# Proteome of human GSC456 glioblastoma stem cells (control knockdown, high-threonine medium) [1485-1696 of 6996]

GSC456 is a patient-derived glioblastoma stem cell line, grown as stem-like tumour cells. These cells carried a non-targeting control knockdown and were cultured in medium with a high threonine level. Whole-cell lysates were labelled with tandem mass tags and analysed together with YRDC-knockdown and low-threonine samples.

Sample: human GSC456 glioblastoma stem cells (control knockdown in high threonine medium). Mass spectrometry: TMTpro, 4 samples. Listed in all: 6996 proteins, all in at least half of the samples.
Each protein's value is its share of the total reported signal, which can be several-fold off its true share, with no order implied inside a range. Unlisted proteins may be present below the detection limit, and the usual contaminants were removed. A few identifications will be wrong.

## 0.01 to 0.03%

| gene | protein id |
| --- | --- |
| ABAT | P80404 |
| ABHD11 | Q8NFV4 |
| ACAA1 | P09110 |
| ACBD3 | Q9H3P7 |
| ACBD5 | B7Z2R7 |
| ACSS1 | Q9NUB1 |
| ACYP1 | G3V2U7 |
| ADA | P00813 |
| AKAP1 | Q92667 |
| AKAP8L | Q9ULX6 |
| AKR7A2 | O43488 |
| ANKRD17 | O75179 |
| ANXA7 | P20073 |
| AP1B1 | Q10567 |
| AP2A2 | A0A0G2JS82 |
| ARFGEF1 | Q9Y6D6 |
| ARHGEF40 | Q8TER5 |
| ATP1B3 | P54709 |
| ATP2B4 | P23634 |
| B4DLN1 | B4DLN1 |
| BAIAP2 | Q9UQB8 |
| BCAT1 | P54687 |
| BIN1 | O00499 |
| CALM2 | H0Y7A7 |
| CAMK2D | E9PBG7 |
| CAPNS1 | P04632 |
| CAPZA1 | P52907 |
| CAPZA2 | P47755 |
| CCDC22 | O60826 |
| CCNT1 | O60563 |
| CD44 | P16070 |
| CDK2 | P24941 |
| CFAP298 | P57076 |
| CHD8 | Q9HCK8 |
| CHMP4B | Q9H444 |
| CLINT1 | Q14677 |
| CMTR1 | Q8N1G2 |
| COPS7A | Q9UBW8 |
| CORO1B | Q9BR76 |
| COX5A | P20674 |
| CPNE1 | B0QZ18 |
| CPOX | P36551 |
| CROCC | Q5TZA2 |
| CSNK1A1 | P48729 |
| CYCS | C9JFR7 |
| DBR1 | Q9UK59 |
| DCTN3 | O75935 |
| DDOST | P39656 |
| DDX18 | Q9NVP1 |
| DDX41 | J3KNN5 |
| DHCR7 | Q9UBM7 |
| DHTKD1 | Q96HY7 |
| DKC1 | O60832 |
| DPCD | Q9BVM2 |
| DPP9 | Q86TI2 |
| DYNC1I2 | Q13409 |
| DYNC2H1 | Q8NCM8 |
| DYNLL1 | P63167 |
| EBNA1BP2 | Q99848 |
| ECHDC1 | Q9NTX5 |
| EIF2B1 | Q14232 |
| EIF2B5 | Q13144 |
| EIF4E2 | O60573 |
| ELMO2 | Q5JVZ5 |
| EML4 | Q9HC35 |
| EP300 | Q09472 |
| ERO1A | Q96HE7 |
| EXOC8 | Q8IYI6 |
| FAHD2A | Q96GK7 |
| FBL | P22087 |
| FHL1 | Q5JXI8 |
| FIP1L1 | Q6UN15 |
| FNBP1 | Q96RU3 |
| FTO | Q9C0B1 |
| GAA | P10253 |
| GATAD2A | Q86YP4 |
| GFUS | Q13630 |
| GOLGA2 | A0A2Q2TH77 |
| GSTK1 | Q9Y2Q3 |
| GUSB | P08236 |
| HCCS | P53701 |
| HDAC6 | Q9UBN7 |
| HEXA | P06865 |
| IDH3B | O43837 |
| IK | Q13123 |
| INPPL1 | O15357 |
| ITGAV | P06756 |
| JPT2 | Q9H910 |
| KIAA1143 | Q96AT1 |
| KIF3B | O15066 |
| LARP4B | Q92615 |
| LIG1 | P18858 |
| LIMS1 | P48059 |
| LPCAT1 | Q8NF37 |
| LRBA | P50851 |
| LYPLAL1 | Q5VWZ2 |
| MAD2L1 | Q13257 |
| MAGT1 | Q9H0U3 |
| MAN2B1 | O00754 |
| MARCKSL1 | P49006 |
| MCAM | P43121 |
| MIF | P14174 |
| MRPL17 | Q9NRX2 |
| MRPL45 | A0A087X2D5 |
| MRPS35 | P82673 |
| MRTFB | Q9ULH7 |
| MYG1 | Q9HB07 |
| NCAPH | E9PHA2 |
| NDE1 | Q9NXR1 |
| NDUFAF2 | Q8N183 |
| NDUFV1 | G3V0I5 |
| NELFA | A0A0C4DFX9 |
| NOB1 | Q9ULX3 |
| NOM1 | Q5C9Z4 |
| NOP58 | Q9Y2X3 |
| NOVA1 | P51513 |
| NUP188 | Q5SRE5 |
| OSBPL3 | Q9H4L5 |
| OXSR1 | O95747 |
| PCYOX1 | Q9UHG3 |
| PDLIM4 | P50479 |
| PDXDC1 | Q6P996 |
| PDXP | Q96GD0 |
| PFN2 | G5E9Q6 |
| PGP | A6NDG6 |
| PHF6 | A0A0D9SGE8 |
| PHPT1 | Q9NRX4 |
| PIK3R4 | Q99570 |
| PMM2 | O15305 |
| POLDIP3 | Q9BY77 |
| POLR3C | Q9BUI4 |
| PON2 | A0A0J9YXF2 |
| PPA2 | Q9H2U2 |
| PPP1R2 | P41236 |
| PPP1R8 | Q12972 |
| PPP4R3A | Q6IN85 |
| PRDX3 | P30048 |
| PRKAR1A | P10644 |
| PSMD13 | Q9UNM6 |
| PSMG1 | O95456 |
| PYCR2 | Q96C36 |
| RAE1 | P78406 |
| RASA1 | P20936 |
| RBM3 | P98179 |
| RCN2 | Q14257 |
| RELCH | A0A2R8Y566 |
| RFC5 | P40937 |
| RHOT2 | Q8IXI1 |
| RIC8A | Q9NPQ8 |
| RNMT | O43148 |
| ROBO1 | A0A087WTM1 |
| RPL18 | J3QQ67 |
| RPL29 | A0A3B3ITT5 |
| RPN2 | P04844 |
| RPRD2 | Q5VT52 |
| RPS12 | P25398 |
| RPS14 | A0A2R8Y811 |
| RPS25 | P62851 |
| RPS26 | P62854 |
| RPS28 | P62857 |
| RTN4 | Q9NQC3 |
| SARM1 | Q6SZW1 |
| SCAF11 | Q99590 |
| SCD | O00767 |
| SCP2 | P22307 |
| SEC13 | P55735 |
| SEPTIN5 | Q99719 |
| SEPTIN8 | Q92599 |
| SGTA | O43765 |
| SIPA1L1 | O43166 |
| SIRT1 | Q96EB6 |
| SKIC3 | Q6PGP7 |
| SLC1A3 | A0A087WT87 |
| SLC25A1 | P53007 |
| SLC25A11 | Q02978 |
| SLC25A6 | P12236 |
| SNX5 | Q9Y5X3 |
| SNX6 | A0A0A0MRI2 |
| SPARC | P09486 |
| SPCS2 | A0A087WUC6 |
| SPECC1L | Q69YQ0 |
| SQOR | Q9Y6N5 |
| SRSF2 | J3KP15 |
| STRN3 | Q13033 |
| SUB1 | P53999 |
| SUGP2 | Q8IX01 |
| TAOK1 | Q7L7X3 |
| TAP2 | X5CMH5 |
| TBC1D5 | Q92609 |
| TBL1XR1 | Q9BZK7 |
| TCF25 | Q9BQ70 |
| THUMPD3 | Q9BV44 |
| TNPO2 | O14787 |
| TNRC6B | Q9UPQ9 |
| TOR1AIP1 | Q5JTV8 |
| TOR1AIP2 | Q8NFQ8 |
| TP53I3 | Q53FA7 |
| TRIM24 | O15164 |
| TRIP13 | Q15645 |
| TUBG1 | P23258 |
| UAP1L1 | Q3KQV9 |
| UBE3C | Q15386 |
| UBE4A | Q14139 |
| UBQLN2 | Q9UHD9 |
| UBXN4 | Q92575 |
| USP24 | Q9UPU5 |
| USP47 | Q96K76 |
| WDR26 | Q9H7D7 |
| XAB2 | Q9HCS7 |
| YME1L1 | Q96I63 |
| ZNF326 | Q5BKZ1 |
| ZW10 | O43264 |